**KH domain-containing, RNA-binding, signal transduction-associated protein 3 (KHDRBS3), Homo sapiens (entries 1 to 213 of 426)**

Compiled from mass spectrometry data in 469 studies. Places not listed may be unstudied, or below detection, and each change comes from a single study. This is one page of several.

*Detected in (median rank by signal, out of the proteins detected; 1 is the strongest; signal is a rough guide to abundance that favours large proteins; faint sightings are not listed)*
• SEM cells — rank 270 of 8100 (1 study)
• Mast97 cells — rank 620 of 8700 (1 study)
• MAST109 cells — rank 700 of 8700 (1 study)
• KCNR cells — rank 710 of 8700 (1 study)
• neurons — rank 600 of 5800 (1 study)
• LGG275 astrocytoma cells — rank 580 of 5300 (1 study)
• sensorimotor cortex — rank 470 of 3200 (1 study)
• SK-MEL-2 cells — rank 740 of 6600 (1 study)
• middle temporal gyrus — rank 530 of 3200 (1 study)
• SK-MEL-28 cells — rank 1200 of 11000 (1 study)
• double-positive cells — rank 900 of 5800 (1 study)
• Merkel cell carcinoma xenograft tumor (Homo sapiens with Mus musculus) — rank 1500 of 11000 (1 study)
• metastatic pancreatic ductal adenocarcinoma tumor — rank 1200 of 7000 (1 study)
• TT cells — rank 1300 of 8100 (1 study)
• skin tumor — rank 1300 of 6500 (1 study)
• cortical plate — rank 800 of 2600 (1 study)
• diffuse intrinsic pontine glioma cells — rank 860 of 2600 (1 study)
• Flp-In T-REx 293 cells — rank 1600 of 8300 (1 study)
• KM12 cells — rank 1400 of 6700 (1 study)
• NCI-H660 cells — rank 1700 of 9500 (1 study)
• SK-N-BE(2)-C cells — rank 1200 of 4700 (1 study)
• telencephalic organoids — rank 1300 of 5900 (1 study)
• occipital cortex — rank 1100 of 3800 (1 study)
• induced neurons — rank 1400 of 5900 (5 studies, 920 to 2700)
• dentate gyrus — rank 1300 of 4900 (1 study)
• OMM2.3 cells — rank 1000 of 3300 (1 study)
• K029A cells — rank 1400 of 6300 (1 study)
• melanoma tumor — rank 960 of 2700 (1 study)
• motor cortex — rank 1000 of 3000 (1 study)
• iPSC-derived astrocytes (Homo sapiens with JC polyomavirus) — rank 1600 of 7600 (1 study)
• MDA-MB-435 cells — rank 850 of 2000 (1 study)
• testis — rank 1400 of 5700 (1 study)
• soleus muscle — rank 1400 of 5800 (1 study)
• ARPE-19 cells — rank 1500 of 6600 (2 studies, 1300 to 1800)
• U251 cells — rank 1400 of 5400 (3 studies, 1300 to 3700)
• MD55A3 cells — rank 1700 of 7700 (1 study)
• medulloblastoma — rank 1800 of 7700 (2 studies, 1700 to 1900)
• frontal cortex — rank 1500 of 5300 (2 studies, 1300 to 1700)
• VL-17A cells — rank 1600 of 6100 (1 study)
• iPSC-derived astrocytes — rank 1700 of 6800 (3 studies, 1500 to 2600)
• iPSC-derived cardiomyocytes — rank 1900 of 8600 (2 studies, 230 to 3600)
• H441 cells — rank 1800 of 7600 (3 studies, 1700 to 2200)
• brain — rank 1400 of 4900 (4 studies, 1100 to 2000)
• medulloblastoma tumor — rank 1900 of 8300 (1 study)
• hESC-derived organoids — rank 1800 of 7200 (1 study)
• iPSC-derived midbrain dopaminergic neurons — rank 1800 of 6800 (2 studies, 1500 to 2100)
• OPM-2 cells — rank 2000 of 8100 (1 study)
• EA.hy926 cells — rank 1900 of 7900 (2 studies, 1200 to 2700)
• renal proximal tubular epithelial cells — rank 1900 of 7500 (1 study)
• astrocytes — rank 1500 of 4800 (2 studies, 1300 to 1800)
• spleen — rank 1300 of 3200 (1 study)
• BE(2)-C cells — rank 1600 of 5400 (2 studies, 1300 to 2000)
• astrocytes (Homo sapiens with Human immunodeficiency virus 1 with Severe acute respiratory syndrome coronavirus 2) — rank 1700 of 5600 (1 study)
• renal proximal tubular epithelial cells (Homo sapiens with BK polyomavirus) — rank 2000 of 7500 (1 study)
• astrocytes (Homo sapiens with Severe acute respiratory syndrome coronavirus 2) — rank 1700 of 5600 (1 study)
• Calu-3 cells — rank 2000 of 7400 (2 studies, 1400 to 2700)
• PEO1 cells — rank 1900 of 6300 (1 study)
• glioma stem cells — rank 2200 of 8500 (2 studies, 1800 to 2600)
• glioblastoma cells — rank 2000 of 6800 (4 studies, 1200 to 2200)
• prefrontal cortex — rank 2200 of 8500 (1 study)
• prostate tumor orthograft (Homo sapiens with Mus musculus) — rank 1300 of 3100 (1 study)
• LS180 cells — rank 2500 of 11000 (1 study)
• cortical neurons — rank 1100 of 2200 (1 study)
• temporal lobe — rank 1500 of 3800 (1 study)
• iPSC-derived neural cells — rank 2300 of 8300 (1 study)
• RC-K8 cells — rank 2200 of 7800 (1 study)
• neuroepithelial stem cells — rank 1400 of 3200 (1 study)
• differentiated neurons — rank 1400 of 3200 (1 study)
• Expi293F cells — rank 1500 of 3400 (1 study)
• KM12SM cells — rank 2100 of 6700 (1 study)
• endometrium — rank 1600 of 4000 (1 study)
• ERα-CALUX cells — rank 1800 of 4700 (1 study)
• iPSC-derived neuronal cells — rank 2300 of 7600 (1 study)
• LPS141 cells — rank 2200 of 6600 (1 study)
• WaGa cells (Homo sapiens with Merkel cell polyomavirus) — rank 1700 of 4200 (1 study)
• VCaP cells — rank 2100 of 6300 (2 studies, 1600 to 2700)
• iPSC-derived dopaminergic neurons — rank 2500 of 8800 (1 study)
• neuroblastoma cells — rank 1700 of 3800 (1 study)
• iPSC-derived endothelial cells — rank 2200 of 6700 (1 study)
• COR-L24 cells — rank 2500 of 8500 (1 study)
• low-grade serous ovarian carcinoma cell lines — rank 2000 of 5500 (1 study)
• cardiac fibroblasts — rank 1700 of 3900 (1 study)
• SH-SY5Y cells — rank 2400 of 7500 (11 studies, middle half 1100 to 2900)
• MEL202 R625G-DEG cells — rank 2500 of 7900 (1 study)
• luminal progenitor cells — rank 2100 of 5800 (1 study)
• neural progenitor cells — rank 2400 of 7300 (3 studies, 2000 to 2700)
• embryoid bodies — rank 2400 of 7200 (1 study)
• proximal tubular epithelial cells — rank 2300 of 6400 (1 study)
• Calu-3 cells (Homo sapiens with Severe acute respiratory syndrome coronavirus 2) — rank 2500 of 7400 (3 studies, 1800 to 2900)
• SK-N-BE(2) cells (Homo sapiens with Human alphaherpesvirus 3) — rank 2200 of 5600 (1 study)
• KURAMOCHI cells — rank 2100 of 5100 (1 study)
• pancreatic β-like cell spheroids — rank 1400 of 2400 (1 study)
• cortical organoids — rank 2000 of 4900 (4 studies, 1400 to 3100)
• glioblastoma stem cells — rank 1600 of 2900 (2 studies, 1000 to 2100)
• synovial membrane — rank 2500 of 7000 (1 study)
• frontal lobe — rank 1600 of 3000 (1 study)
• stem cell-derived islets — rank 2000 of 4700 (1 study)
• ABC-1 cells — rank 1700 of 3300 (1 study)
• U2OS cells — rank 2400 of 6400 (13 studies, middle half 1700 to 2600)
• fibroblasts (Homo sapiens with Human betaherpesvirus 5) — rank 2500 of 6900 (1 study)
• valve interstitial cells — rank 2600 of 7600 (1 study)
• HepG2 cells — rank 2600 of 7700 (13 studies, middle half 2100 to 3700)
• iPSC-derived midbrain progenitor cells — rank 2500 of 6700 (1 study)
• pheochromocytoma cells — rank 1800 of 3600 (1 study)
• KM12C cells — rank 2500 of 6800 (1 study)
• DAOY cells — rank 2600 of 7000 (1 study)
• cerebral organoids — rank 2500 of 6500 (6 studies, 1600 to 3600)
• glioblastoma tumor — rank 1800 of 3100 (1 study)
• osteoblasts — rank 2700 of 7100 (1 study)
• TIG-3 cells — rank 2600 of 6700 (1 study)
• glioblastoma primary cells — rank 1800 of 3200 (1 study)
• SKM-1 cells — rank 2500 of 6000 (1 study)
• T-REx-293 cells — rank 3100 of 8900 (1 study)
• skin fibroblasts — rank 2400 of 5700 (3 studies, 1800 to 5400)
• fibroblasts — rank 2700 of 6800 (5 studies, 2500 to 5000)
• Hs 578T cells — rank 2400 of 5600 (2 studies, 2000 to 2900)
• HUVEC — rank 3000 of 8500 (3 studies, 2200 to 5300)
• SK-MEL-147 cells — rank 2900 of 8000 (1 study)
• prostate cancer cells — rank 3000 of 8400 (2 studies, 1400 to 4600)
• blastocyst — rank 2500 of 5800 (1 study)
• melanoma — rank 2800 of 7300 (3 studies, 2200 to 4500)
• cardiac organoids — rank 2300 of 5000 (2 studies, 1400 to 3300)
• white matter — rank 2800 of 6900 (1 study)
• T-ALL cells — rank 2900 of 7500 (1 study)
• MDA-MB-231 cells — rank 2300 of 4900 (15 studies, middle half 1600 to 2600)
• liver — rank 2800 of 7000 (3 studies, 1500 to 4800)
• embryonic stem cells — rank 2900 of 7200 (5 studies, 930 to 3900)
• cardiac endothelial cells — rank 3100 of 8400 (1 study)
• HFFF2 cells — rank 2800 of 6700 (1 study)
• hippocampal graft (Homo sapiens with Mus musculus) — rank 3000 of 7600 (1 study)
• WM-266-4 cells — rank 1700 of 2500 (1 study)
• PeTa cells — rank 2100 of 3700 (1 study)
• trophectoderm-like cells — rank 3200 of 8600 (1 study)
• PC-3 cells — rank 2800 of 6600 (6 studies, 1800 to 3300)
• cerebral cortex — rank 2600 of 5500 (4 studies, 1900 to 3600)
• pancreas — rank 2700 of 6200 (3 studies, 650 to 3700)
• Caco-2 cells — rank 3000 of 7400 (1 study)
• WM239A cells — rank 3000 of 7200 (1 study)
• kidney endothelial cells — rank 3300 of 8500 (1 study)
• RPE-1 cells — rank 2400 of 4600 (1 study)
• KBM-7 cells — rank 3100 of 7500 (1 study)
• SW1990 cells — rank 3000 of 7000 (1 study)
• KM12L4a cells — rank 2700 of 5600 (1 study)
• adrenal gland — rank 3000 of 6900 (2 studies, 2500 to 3400)
• NCI-H1568 cells — rank 3000 of 7200 (1 study)
• peripheral blood leukocytes — rank 2300 of 4100 (1 study)
• neural stem cells — rank 3300 of 8400 (2 studies, 1300 to 5300)
• HFFF2 cells (Homo sapiens with Human betaherpesvirus 5) — rank 3000 of 6800 (1 study)
• tumor pericytes — rank 2700 of 5600 (1 study)
• HEK293 Flp-In cells — rank 3300 of 8400 (1 study)
• MM.1S cells — rank 2700 of 5400 (5 studies, 2300 to 3500)
• breast tumor — rank 3000 of 6700 (1 study)
• Caco-2 cells (Homo sapiens with Severe acute respiratory syndrome coronavirus 2) — rank 3100 of 7400 (1 study)
• MelJuSo cells — rank 3000 of 6700 (1 study)
• KYSE-270 cells — rank 3300 of 8300 (1 study)
• temporal cortex — rank 2500 of 4800 (2 studies, 2500 to 2600)
• induced pluripotent stem cells — rank 3200 of 7800 (12 studies, middle half 3000 to 3900)
• BT-474 cells — rank 2900 of 6100 (3 studies, 1900 to 3000)
• A375 cells — rank 3300 of 8000 (3 studies, 1400 to 4500)
• HEK293T cells — rank 2900 of 6100 (22 studies, middle half 1900 to 3600)
• lung — rank 3600 of 9800 (2 studies, 3200 to 4000)
• kidney tubulointerstitium — rank 3100 of 6800 (1 study)
• dermal microvascular endothelial cells — rank 3000 of 6500 (1 study)
• kidney — rank 2500 of 4500 (1 study)
• craniopharyngioma — rank 2700 of 5300 (1 study)
• retina — rank 2400 of 4100 (2 studies, 1200 to 3600)
• iPSC-derived neurons — rank 3100 of 6900 (5 studies, 1600 to 3200)
• BJ-5ta cells — rank 3000 of 6400 (1 study)
• IMR-90 cells — rank 3300 of 7500 (1 study)
• HEK293 cells — rank 3200 of 7100 (29 studies, middle half 2200 to 3500)
• Flp-In 293 cells — rank 3300 of 7700 (1 study)
• HFF-1 cells — rank 2800 of 5400 (3 studies, 1900 to 3400)
• colorectal adenoma — rank 3000 of 6300 (2 studies, 1300 to 4700)
• Kasumi-1 cells — rank 2700 of 5000 (2 studies, 2100 to 3300)
• DLD-1 cells — rank 3700 of 9300 (2 studies, 1100 to 6300)
• iPSC-derived cardiac cells — rank 3200 of 6800 (1 study)
• skeletal muscle — rank 2800 of 5100 (1 study)
• cerebellum — rank 2500 of 3900 (1 study)
• premotor cortex — rank 2400 of 3700 (1 study)
• aortic endothelial cells — rank 3700 of 8600 (1 study)
• 293T cells — rank 3500 of 7600 (1 study)
• bone marrow mesenchymal stem cells — rank 3300 of 7100 (1 study)
• dermal fibroblasts — rank 3100 of 6200 (4 studies, 2100 to 3700)
• cancer-associated fibroblasts — rank 3300 of 6700 (2 studies, 2800 to 3800)
• 293T cells (Homo sapiens with Severe acute respiratory syndrome coronavirus 2) — rank 3500 of 7600 (1 study)
• hTERT RPE-1 cells — rank 3600 of 7800 (2 studies, 3500 to 3700)
• BLM cells — rank 3600 of 7700 (1 study)
• pluripotent stem cell-derived neurons — rank 2600 of 4100 (1 study)
• HFFF-TERT fibroblasts (Homo sapiens with Human betaherpesvirus 5) — rank 3300 of 6200 (1 study)
• lung endothelial cells — rank 3800 of 8500 (1 study)
• ovarian tumor — rank 3800 of 8100 (2 studies)
• liver metastasis — rank 3500 of 7000 (1 study)
• DKFZ-BT66 cells — rank 3200 of 5700 (1 study)
• midbrain organoids — rank 3300 of 6300 (1 study)
• Panc-1 cells — rank 3600 of 7200 (4 studies, 2000 to 4500)
• hippocampus — rank 2900 of 4700 (2 studies, 2400 to 3500)
• NB1 cells — rank 3900 of 8300 (2 studies, 3600 to 4100)
• OCI-AML5 cells — rank 3300 of 5900 (1 study)
• pancreatic neuroendocrine neoplasm — rank 3600 of 7000 (1 study)
• osteosarcoma cells — rank 3600 of 7100 (1 study)
• BT-549 cells — rank 3600 of 7000 (3 studies, 3200 to 4400)
• foreskin fibroblasts — rank 3600 of 7200 (1 study)
• OVSAHO cells — rank 3000 of 5000 (1 study)
• SK-N-SH cells (Homo sapiens with Severe acute respiratory syndrome coronavirus 2) — rank 2900 of 4600 (1 study)
• HEK293T cells (Homo sapiens with Severe acute respiratory syndrome coronavirus 2) — rank 3100 of 5200 (1 study)
• SK-N-BE(2) cells — rank 3500 of 6600 (2 studies, 1900 to 5000)
• SW480 cells — rank 3600 of 6700 (6 studies, 1800 to 4700)
• giant cell tumor of bone cells — rank 3700 of 7000 (1 study)
• Jurkat cells — rank 3600 of 6800 (11 studies, middle half 2600 to 4000)
• NIH:OVCAR-3 cells — rank 3100 of 4900 (1 study)
• hepatic stellate cells — rank 3500 of 6400 (1 study)
• kidney tubules — rank 3100 of 5000 (1 study)
• LNCaP AI cells — rank 3600 of 6700 (1 study)